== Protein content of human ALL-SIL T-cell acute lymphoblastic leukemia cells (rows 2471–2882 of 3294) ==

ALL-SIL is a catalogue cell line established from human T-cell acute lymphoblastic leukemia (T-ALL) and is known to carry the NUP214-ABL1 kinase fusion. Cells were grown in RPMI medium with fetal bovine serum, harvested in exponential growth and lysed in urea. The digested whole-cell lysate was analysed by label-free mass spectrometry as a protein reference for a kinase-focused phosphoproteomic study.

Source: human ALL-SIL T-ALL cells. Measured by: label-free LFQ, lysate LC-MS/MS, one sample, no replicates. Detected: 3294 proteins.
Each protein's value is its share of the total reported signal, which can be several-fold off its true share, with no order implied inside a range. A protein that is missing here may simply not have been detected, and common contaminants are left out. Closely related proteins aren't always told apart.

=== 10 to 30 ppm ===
- AAK1, AP2-associated protein kinase 1
- ABCC1/ABCC3, Multidrug resistance-associated protein 1
- ABHD17B, Alpha/beta hydrolase domain-containing protein 17B
- ACADSB, Short/branched chain specific acyl-CoA dehydrogenase, mitochondrial
- ACSF2, Medium-chain acyl-CoA ligase ACSF2, mitochondrial
- ADGRG1, Adhesion G-protein coupled receptor G1
- ADPGK, ADP-dependent glucokinase
- AGA, N(4)-(beta-N-acetylglucosaminyl)-L-asparaginase
- AGL, Glycogen debranching enzyme
- AGTPBP1/AGBL1, Cytosolic carboxypeptidase 1
- AKT2/AKT3, RAC-beta serine/threonine-protein kinase
- ALKBH5, RNA demethylase ALKBH5
- ANAPC2, Anaphase-promoting complex subunit 2
- ANAPC7, Anaphase-promoting complex subunit 7
- ANO6, Anoctamin-6
- AP1S1, AP-1 complex subunit sigma-1A
- AP3S1, AP-3 complex subunit sigma-1
- APIP, Methylthioribulose-1-phosphate dehydratase
- APOBR, Apolipoprotein B receptor
- APOO, MICOS complex subunit MIC26
- ARHGAP17, Rho GTPase-activating protein 17
- ARHGEF18, Rho guanine nucleotide exchange factor 18
- ASPSCR1, Tether containing UBX domain for GLUT4
- ATF7IP, Activating transcription factor 7-interacting protein 1
- ATP13A1, Endoplasmic reticulum transmembrane helix translocase
- ATXN2, Ataxin-2
- AURKB, Aurora kinase B
- BCKDHB, 2-oxoisovalerate dehydrogenase subunit beta, mitochondrial
- BIRC5, Baculoviral IAP repeat-containing protein 5
- BRAT1, Integrator complex assembly factor BRAT1
- BRD4, Bromodomain-containing protein 4
- BTAF1, TATA-binding protein-associated factor 172
- BUD13, BUD13 homolog
- C11orf68, UPF0696 protein C11orf68
- CACTIN, Splicing factor Cactin
- CAPN7, Calpain-7
- CASP1, Caspase-1
- CASP6, Caspase-6
- CASP8, Caspase-8
- CCDC43, Coiled-coil domain-containing protein 43
- CCNA2, Cyclin-A2
- CD247, T-cell surface glycoprotein CD3 zeta chain
- CDC123, Translation initiation factor eIF2 assembly protein
- CDC16, Cell division cycle protein 16 homolog
- CDC23, Cell division cycle protein 23 homolog
- CDC45, Cell division control protein 45 homolog
- CDCA2, Cell division cycle-associated protein 2
- CDS2, Phosphatidate cytidylyltransferase 2
- CEP55, Centrosomal protein of 55 kDa
- CETN2/CETN1, Centrin-2
- CFAP20, Cilia- and flagella-associated protein 20
- CHEK1, Serine/threonine-protein kinase Chk1
- CHMP6, Charged multivesicular body protein 6
- CISD1, CDGSH iron-sulfur domain-containing protein 1
- CLPTM1, Putative lipid scramblase CLPTM1
- CNOT10, CCR4-NOT transcription complex subunit 10
- CNOT11, CCR4-NOT transcription complex subunit 11
- COA4, Cytochrome c oxidase assembly factor 4 homolog, mitochondrial
- COA7, Cytochrome c oxidase assembly factor 7
- COIL, Coilin
- COPS7A, COP9 signalosome complex subunit 7a
- CPSF4/CPSF4L, Cleavage and polyadenylation specificity factor subunit 4
- CRLF3, Cytokine receptor-like factor 3
- CRTC3, CREB-regulated transcription coactivator 3
- CRYZL1, Quinone oxidoreductase-like protein 1
- CTSA, Lysosomal protective protein
- CUL1, Cullin-1
- CUSTOS, Protein CUSTOS
- CUX1, Homeobox protein cut-like 1
- CXCR4, C-X-C chemokine receptor type 4
- DAP3, Small ribosomal subunit protein mS29
- DARS2, Aspartate--tRNA ligase, mitochondrial
- DBT, Lipoamide acyltransferase component of branched-chain alpha-keto acid dehydrogenase complex, mitochondrial
- DDX51, ATP-dependent RNA helicase DDX51
- DDX54, ATP-dependent RNA helicase DDX54
- DERL1, Derlin-1
- DERPC, Decreased expression in renal and prostate cancer protein
- DGUOK, Deoxyguanosine kinase, mitochondrial
- DHCR24, Delta(24)-sterol reductase
- DHX36, ATP-dependent DNA/RNA helicase DHX36
- DHX38, Pre-mRNA-splicing factor ATP-dependent RNA helicase PRP16
- DHX8, ATP-dependent RNA helicase DHX8
- DICER1, Endoribonuclease Dicer
- DIP2B/DIP2A, Disco-interacting protein 2 homolog B
- DNAAF10, Dynein axonemal assembly factor 10
- DNAJC5, DnaJ homolog subfamily C member 5
- DNTTIP2, Deoxynucleotidyltransferase terminal-interacting protein 2
- DPP9, Dipeptidyl peptidase 9
- DYNC1LI2, Cytoplasmic dynein 1 light intermediate chain 2
- EIF1AD, Probable RNA-binding protein EIF1AD
- ELMO2, Engulfment and cell motility protein 2
- EML2, Echinoderm microtubule-associated protein-like 2
- EP300, Histone acetyltransferase p300
- EPHB1, Ephrin type-B receptor 1
- EPN1/EPN3, Epsin-1
- ERBIN/LRRC7, Erbin
- ERCC6L, DNA excision repair protein ERCC-6-like
- ESF1, ESF1 homolog
- ETS1/ETS2, Protein C-ets-1
- EXOC1, Exocyst complex component 1
- EXOC5, Exocyst complex component 5
- FAHD1, Oxaloacetate tautomerase FAHD1, mitochondrial
- FAM107B, Protein FAM107B
- FAM114A2, Protein FAM114A2
- FAM98A, Protein FAM98A
- FBXO22, F-box only protein 22
- FECH, Ferrochelatase, mitochondrial
- FHIP2A, FHF complex subunit HOOK interacting protein 2A
- FIS1, Mitochondrial fission 1 protein
- FOXK1, Forkhead box protein K1
- FRYL, Protein furry homolog-like
- GABPB1, GA-binding protein subunit beta-1
- GAK, Cyclin-G-associated kinase
- GINS2, DNA replication complex GINS protein PSF2
- GMNN, Geminin
- GMPPA, Mannose-1-phosphate guanylyltransferase regulatory subunit alpha
- GNA15, Guanine nucleotide-binding protein subunit alpha-15
- GNL1, Guanine nucleotide-binding protein-like 1
- GOLGB1, Golgin subfamily B member 1
- GPHN, Gephyrin
- GTF2A1, Transcription initiation factor IIA subunit 1
- GTF2E1, General transcription factor IIE subunit 1
- GTF3C1, General transcription factor 3C polypeptide 1
- GTF3C2, General transcription factor 3C polypeptide 2
- HAUS6, HAUS augmin-like complex subunit 6
- HAUS7, HAUS augmin-like complex subunit 7
- HDAC3, Histone deacetylase 3
- HDGFL3, Hepatoma-derived growth factor-related protein 3
- HERC4, Probable E3 ubiquitin-protein ligase HERC4
- HGS, Hepatocyte growth factor-regulated tyrosine kinase substrate
- HIBADH, 3-hydroxyisobutyrate dehydrogenase, mitochondrial
- HLA-E, HLA class I histocompatibility antigen, alpha chain E
- HMBOX1/HNF1B/HNF1A, Homeobox-containing protein 1
- HMBS, Porphobilinogen deaminase
- HSD17B8, (3R)-3-hydroxyacyl-CoA dehydrogenase
- HSF1/HSF2/HSF4, Heat shock factor protein 1
- HSPB1, Heat shock protein beta-1
- IFT25, Intraflagellar transport protein 25 homolog
- IKZF2/IKZF4, Zinc finger protein Helios
- IKZF3, Zinc finger protein Aiolos
- INCENP, Inner centromere protein
- INTS13, Integrator complex subunit 13
- IPO8, Importin-8
- IRAK4, Interleukin-1 receptor-associated kinase 4
- IREB2, Iron-responsive element-binding protein 2
- ITCH/WWP1, E3 ubiquitin-protein ligase Itchy homolog
- ITGA5, Integrin alpha-5
- JAK3, Tyrosine-protein kinase JAK3
- JMJD6, Bifunctional arginine demethylase and lysyl-hydroxylase JMJD6
- KAT8, Histone acetyltransferase KAT8
- KIFBP, KIF-binding protein
- KRAS, GTPase KRas
- LARP4, La-related protein 4
- LARP4B, La-related protein 4B
- LARP7, La-related protein 7
- LDLR, Low-density lipoprotein receptor
- LIMD1, LIM domain-containing protein 1
- LIMS1/LIMS3, LIM and senescent cell antigen-like-containing domain protein 1
- LIN28B, Protein lin-28 homolog B
- LPP, Lipoma-preferred partner
- LRBA, Lipopolysaccharide-responsive and beige-like anchor protein
- LRCH4, Leucine-rich repeat and calponin homology domain-containing protein 4
- LRRC58, Leucine-rich repeat-containing protein 58
- MAP7D1, MAP7 domain-containing protein 1
- MBD2, Methyl-CpG-binding domain protein 2
- MCFD2, Multiple coagulation factor deficiency protein 2
- MEAF6, Chromatin modification-related protein MEAF6
- MED25, Mediator of RNA polymerase II transcription subunit 25
- MED4, Mediator of RNA polymerase II transcription subunit 4
- MFHAS1, Malignant fibrous histiocytoma-amplified sequence 1
- MIEF1, Mitochondrial ribosome and complex I assembly factor AltMIEF1
- MKRN2, E3 ubiquitin-protein ligase makorin-2
- MLH1, DNA mismatch repair protein Mlh1
- MMAB, Corrinoid adenosyltransferase MMAB
- MOB3A, MOB kinase activator 3A
- MOCS2, Molybdopterin synthase catalytic subunit
- MORC3, MORC family CW-type zinc finger protein 3
- MPHOSPH10, U3 small nucleolar ribonucleoprotein protein MPP10
- MRPL14, Large ribosomal subunit protein uL14m
- MRPL18, Large ribosomal subunit protein uL18m
- MRPL37, Large ribosomal subunit protein mL37
- MRPL38, Large ribosomal subunit protein mL38
- MRPS16, Small ribosomal subunit protein bS16m
- MRPS23, Small ribosomal subunit protein mS23
- MRPS31, Small ribosomal subunit protein mS31
- MRPS9, Small ribosomal subunit protein uS9m
- MTA3, Metastasis-associated protein MTA3
- MTMR1, Phosphatidylinositol-3-phosphate phosphatase MTMR1
- MVP, Major vault protein
- MYCBP2, E3 ubiquitin-protein ligase MYCBP2
- MYO18B, Unconventional myosin-XVIIIb
- NAA25, N-alpha-acetyltransferase 25, NatB auxiliary subunit
- NACC1, Nucleus accumbens-associated protein 1
- NAPG, Gamma-soluble NSF attachment protein
- NCAPG2, Condensin-2 complex subunit G2
- NCBP3, Nuclear cap-binding protein subunit 3
- NCSTN, Nicastrin
- NDC80, Kinetochore protein NDC80 homolog
- NDE1/NDEL1, Nuclear distribution protein nudE homolog 1
- NDUFA12, NADH dehydrogenase [ubiquinone] 1 alpha subcomplex subunit 12
- NDUFA2, NADH dehydrogenase [ubiquinone] 1 alpha subcomplex subunit 2
- NDUFA7, NADH dehydrogenase [ubiquinone] 1 alpha subcomplex subunit 7
- NDUFAF2, NADH dehydrogenase [ubiquinone] 1 alpha subcomplex assembly factor 2
- NDUFAF3, NADH dehydrogenase [ubiquinone] 1 alpha subcomplex assembly factor 3
- NDUFB11, NADH dehydrogenase [ubiquinone] 1 beta subcomplex subunit 11, mitochondrial
- NDUFB6, NADH dehydrogenase [ubiquinone] 1 beta subcomplex subunit 6
- NFKB1, Nuclear factor NF-kappa-B p105 subunit
- NFYA, Nuclear transcription factor Y subunit alpha
- NIPBL, Nipped-B-like protein
- NKAP/NKAPL, NF-kappa-B-activating protein
- NKRF, NF-kappa-B-repressing factor
- NMI, N-myc-interactor
- NOL10, Nucleolar protein 10
- NOL11, Nucleolar protein 11
- NPTN, Neuroplastin
- NR3C1, Glucocorticoid receptor
- NT5C, 5'(3')-deoxyribonucleotidase, cytosolic type
- NUBP1/ADGB, Cytosolic Fe-S cluster assembly factor NUBP1
- NUDT16L1, Tudor-interacting repair regulator protein
- NUDT8, Mitochondrial coenzyme A diphosphatase NUDT8
- NUSAP1, Nucleolar and spindle-associated protein 1
- OSBPL9, Oxysterol-binding protein-related protein 9
- OTULIN, Ubiquitin thioesterase otulin
- P3H1, Prolyl 3-hydroxylase 1
- PAK1, Serine/threonine-protein kinase PAK 1
- PANK4, 4'-phosphopantetheine phosphatase
- PBX2/PBX1/PBX3/…, Pre-B-cell leukemia transcription factor 2
- PDHX, Pyruvate dehydrogenase protein X component, mitochondrial
- PECAM1, Platelet endothelial cell adhesion molecule
- PGGHG, Protein-glucosylgalactosylhydroxylysine glucosidase
- PHF10, PHD finger protein 10
- PICALM/SNAP91, Phosphatidylinositol-binding clathrin assembly protein
- PNKP, Bifunctional polynucleotide phosphatase/kinase
- POLR1A, DNA-directed RNA polymerase I subunit RPA1
- POLR2D, DNA-directed RNA polymerase II subunit RPB4
- POP1, Ribonucleases P/MRP protein subunit POP1
- POU2F1/POU2F2/POU2F3, POU domain, class 2, transcription factor 1
- PPP1R10, Serine/threonine-protein phosphatase 1 regulatory subunit 10
- PPP2R2D, Serine/threonine-protein phosphatase 2A 55 kDa regulatory subunit B delta isoform
- PPP2R5C, Serine/threonine-protein phosphatase 2A 56 kDa regulatory subunit gamma isoform
- PPP4R1, Serine/threonine-protein phosphatase 4 regulatory subunit 1
- PPWD1, Peptidylprolyl isomerase domain and WD repeat-containing protein 1
- PRKAA1, 5'-AMP-activated protein kinase catalytic subunit alpha-1
- PRKAG1, 5'-AMP-activated protein kinase subunit gamma-1
- PSTPIP2, Proline-serine-threonine phosphatase-interacting protein 2
- PTAR1, Protein prenyltransferase alpha subunit repeat-containing protein 1
- PTER, N-acetyltaurine hydrolase
- PTPN2, Tyrosine-protein phosphatase non-receptor type 2
- PTRHD1, Putative peptidyl-tRNA hydrolase PTRHD1
- PUM2, Pumilio homolog 2
- PUM3, Pumilio homolog 3
- PYCR3, Pyrroline-5-carboxylate reductase 3
- QDPR, Dihydropteridine reductase
- QTRT1, Queuine tRNA-ribosyltransferase catalytic subunit 1
- QTRT2, Queuine tRNA-ribosyltransferase accessory subunit 2
- RAB1A, Ras-related protein Rab-1A
- RAB5A, Ras-related protein Rab-5A
- RAB8B/RAB15, Ras-related protein Rab-8B
- RABGAP1/RABGAP1L, Rab GTPase-activating protein 1
- RACGAP1, Rac GTPase-activating protein 1
- RAD18, E3 ubiquitin-protein ligase RAD18
- RBBP6, E3 ubiquitin-protein ligase RBBP6
- RBM27, RNA-binding protein 27
- RBM28, RNA-binding protein 28
- RBM33, RNA-binding protein 33
- RBM42, RNA-binding protein 42
- RBM6, RNA-binding protein 6
- REXO2, Oligoribonuclease, mitochondrial
- RIOK1, Serine/threonine-protein kinase RIO1
- RIOX1, Ribosomal oxygenase 1
- RMI2, RecQ-mediated genome instability protein 2
- RMND5A, E3 ubiquitin-protein transferase RMND5A
- RNF214, RING finger protein 214
- RNGTT, mRNA-capping enzyme
- RPE/RPEL1, Ribulose-phosphate 3-epimerase
- RPF2, Ribosome production factor 2 homolog
- RPL7L1, Ribosomal protein uL30-like
- RPP30, Ribonuclease P protein subunit p30
- RPRD1A, Regulation of nuclear pre-mRNA domain-containing protein 1A
- RPS27L, Ribosomal protein eS27-like
- RPS6KA1, Ribosomal protein S6 kinase alpha-1
- RSBN1L, Lysine-specific demethylase RSBN1L
- RYBP, RING1 and YY1-binding protein
- SAMD1, Sterile alpha motif domain-containing protein 1
- SAP130, Histone deacetylase complex subunit SAP130
- SBNO1/SBNO2, Protein strawberry notch homolog 1
- SCAF11, Protein SCAF11
- SCLY, Selenocysteine lyase
- SCYL2, SCY1-like protein 2
- SDF4, 45 kDa calcium-binding protein
- SEC24D, Protein transport protein Sec24D
- SELENOF, Selenoprotein F
- SELPLG, P-selectin glycoprotein ligand 1
- SEPTIN11, Septin-11
- SETD1A/SETD1B, Histone-lysine N-methyltransferase SETD1A
- SETD3, Actin-histidine N-methyltransferase
- SFXN2, Sideroflexin-2
- SH3GL1/SH3GL2, Endophilin-A2
- SIVA1, Apoptosis regulatory protein Siva
- SLBP, Histone RNA hairpin-binding protein
- SLC35A4, SLC35A4 upstream open reading frame protein
- SMAD1/SMAD5, Mothers against decapentaplegic homolog 1
- SMARCA2, SWI/SNF-related matrix-associated actin-dependent regulator of chromatin subfamily A member 2
- SNX17, Sorting nexin-17
- SORT1, Sortilin
- SRA1, Steroid receptor RNA activator 1
- STAM, Signal transducing adapter molecule 1
- STAT5A, Signal transducer and activator of transcription 5A
- STIM1/STIM2, Stromal interaction molecule 1
- STK10, Serine/threonine-protein kinase 10
- STK17B, Serine/threonine-protein kinase 17B
- STK24, Serine/threonine-protein kinase 24
- STRN4, Striatin-4
- STUB1, E3 ubiquitin-protein ligase CHIP
- STX4, Syntaxin-4
- STXBP1, Syntaxin-binding protein 1
- STXBP3, Syntaxin-binding protein 3
- SYAP1, Synapse-associated protein 1
- TAF4/TAF4B, Transcription initiation factor TFIID subunit 4
- TAP1, Antigen peptide transporter 1
- TATDN1, Deoxyribonuclease TATDN1
- TBC1D13, TBC1 domain family member 13
- TBL2, Transducin beta-like protein 2
- TCF20, Transcription factor 20
- TERF2, Telomeric repeat-binding factor 2
- THOC7, THO complex subunit 7
- THUMPD3, tRNA (guanine(6)-N(2))-methyltransferase THUMP3
- TIMELESS, Protein timeless homolog
- TJP2, Tight junction protein 2
- TMEM209, Transmembrane protein 209
- TNRC6C/TNRC6A, Trinucleotide repeat-containing gene 6C protein
- TOE1, Target of EGR1 protein 1
- TONSL, Tonsoku-like protein
- TRAPPC1, Trafficking protein particle complex subunit 1
- TRIM56, E3 ubiquitin-protein ligase TRIM56
- TRIP6, Thyroid receptor-interacting protein 6
- TRMT61A, tRNA (adenine(58)-N(1))-methyltransferase catalytic subunit TRMT61A
- TSR1, Pre-rRNA-processing protein TSR1 homolog
- TTC4, Tetratricopeptide repeat protein 4
- TUBGCP2, Gamma-tubulin complex component 2
- TXLNG, Gamma-taxilin
- UBASH3A, Ubiquitin-associated and SH3 domain-containing protein A
- UBE2E3, Ubiquitin-conjugating enzyme E2 E3
- UBE2R2, Ubiquitin-conjugating enzyme E2 R2
- UBE2Z, Ubiquitin-conjugating enzyme E2 Z
- UBR2, E3 ubiquitin-protein ligase UBR2
- URI1, Unconventional prefoldin RPB5 interactor 1
- USP48, Ubiquitin carboxyl-terminal hydrolase 48
- UTP15, U3 small nucleolar RNA-associated protein 15 homolog
- UTP4, U3 small nucleolar RNA-associated protein 4 homolog
- VAMP7, Vesicle-associated membrane protein 7
- VIRMA, Protein virilizer homolog
- VPS18, Vacuolar protein sorting-associated protein 18 homolog
- VPS25, Vacuolar protein-sorting-associated protein 25
- WASHC2A/WASHC2C, WASH complex subunit 2A
- WDR11, WD repeat-containing protein 11
- WDR26, WD repeat-containing protein 26
- WDR48, WD repeat-containing protein 48
- WIPI2, WD repeat domain phosphoinositide-interacting protein 2
- YIPF3, Protein YIPF3
- YJU2, Splicing factor YJU2
- YME1L1, ATP-dependent zinc metalloprotease YME1L1
- YTHDF1, YTH domain-containing family protein 1
- ZC3H13, Zinc finger CCCH domain-containing protein 13
- ZC3HC1, Zinc finger C3HC-type protein 1
- ZGPAT, Zinc finger CCCH-type with G patch domain-containing protein
- ZMYND8, MYND-type zinc finger-containing chromatin reader ZMYND8
- ZNF22/ZNF227, Zinc finger protein 22
- ZNF638, Zinc finger protein 638
- ZNG1A/ZNG1B/ZNG1E/…, Zinc-regulated GTPase metalloprotein activator 1A

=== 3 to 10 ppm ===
- ANKRD17, Ankyrin repeat domain-containing protein 17
- ARAP1, Arf-GAP with Rho-GAP domain, ANK repeat and PH domain-containing protein 1
- BLOC1S1, Biogenesis of lysosome-related organelles complex 1 subunit 1
- BRCC3, Lys-63-specific deubiquitinase BRCC36
- C2CD5, C2 domain-containing protein 5
- CCS, Copper chaperone for superoxide dismutase
- DDX56, Probable ATP-dependent RNA helicase DDX56
- EIF4E2, Eukaryotic translation initiation factor 4E type 2
- GATD1, Glutamine amidotransferase-like class 1 domain-containing protein 1
- GPALPP1, GPALPP motifs-containing protein 1
- HTT, Huntingtin
- ID1, DNA-binding protein inhibitor ID-1
- MRPL16, Large ribosomal subunit protein uL16m
- MRPL9, Large ribosomal subunit protein bL9m
- MRPS6, Small ribosomal subunit protein bS6m
- MTOR, Serine/threonine-protein kinase mTOR
- NCAPD3, Condensin-2 complex subunit D3
- NIFK, MKI67 FHA domain-interacting nucleolar phosphoprotein
- NMD3, 60S ribosomal export protein NMD3
- OSBPL3, Oxysterol-binding protein-related protein 3
- OXSM, 3-oxoacyl-[acyl-carrier-protein] synthase, mitochondrial
- PLS1, Plastin-1
- PRR12, Proline-rich protein 12
- RBM12B, RNA-binding protein 12B
- RING1, E3 ubiquitin-protein ligase RING1
- RNASET2, Ribonuclease T2
- RP2, Protein XRP2
- RUFY3, Protein RUFY3
- SAP30, Histone deacetylase complex subunit SAP30
- SFSWAP, Splicing factor, suppressor of white-apricot homolog
- SIRT5, NAD-dependent protein deacylase sirtuin-5, mitochondrial
- SPTLC2, Serine palmitoyltransferase 2
- TDP1, Tyrosyl-DNA phosphodiesterase 1
- TDP2, Tyrosyl-DNA phosphodiesterase 2
- TFAP4, Transcription factor AP-4
- TKFC, Triokinase/FMN cyclase
- TRMT1, tRNA (guanine(26)-N(2))-dimethyltransferase
- TRMT2A, tRNA (uracil-5-)-methyltransferase homolog A
- UNK, RING finger protein unkempt homolog
- USP19, Ubiquitin carboxyl-terminal hydrolase 19
- VRK3, Serine/threonine-protein kinase VRK3
- ZCCHC3, Zinc finger CCHC domain-containing protein 3